Title: Equus caballus fumarylacetoacetate hydrolase domain containing 1 (FAHD1)

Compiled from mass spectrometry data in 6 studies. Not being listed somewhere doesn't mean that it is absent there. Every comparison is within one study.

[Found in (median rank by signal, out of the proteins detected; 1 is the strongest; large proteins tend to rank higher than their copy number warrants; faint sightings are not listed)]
  left ventricle; rank 390 of 3600 (2 studies, 170 to 610)
  left atrium; rank 430 of 3100 (3 studies, 260 to 780)
  right atrium; rank 490 of 3900 (2 studies, 190 to 800)
  right ventricle; rank 750 of 4600 (1 study)
  articular cartilage; rank 1800 of 3000 (1 study)
  myofibroblasts; rank 2200 of 3200 (1 study)
  superficial digital flexor tendon; rank 3000 of 4600 (1 study)